ppiA – Peptidyl-prolyl cis-trans isomerase in Klebsiella pneumoniae

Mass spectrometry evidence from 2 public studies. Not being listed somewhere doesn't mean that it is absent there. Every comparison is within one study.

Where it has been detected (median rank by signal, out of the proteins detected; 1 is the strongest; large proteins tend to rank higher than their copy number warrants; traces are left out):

- cultured cells	no. 570 of 1900 (2 studies, 350 to 790)

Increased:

- resistant vs sensitive strain, both grown with 5.8 µmol/L PaDBS1R1 — PaDBS1R1-resistant Klebsiella pneumoniae grown in LB medium vs PaDBS1R1-sensitive Klebsiella pneumoniae grown in LB medium — 2.9× (n=3)

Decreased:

- PaDBS1R1 (5.8 µmol/L) vs untreated, in sensitive strain — PaDBS1R1-sensitive Klebsiella pneumoniae grown in LB medium — 2.2× (n=3)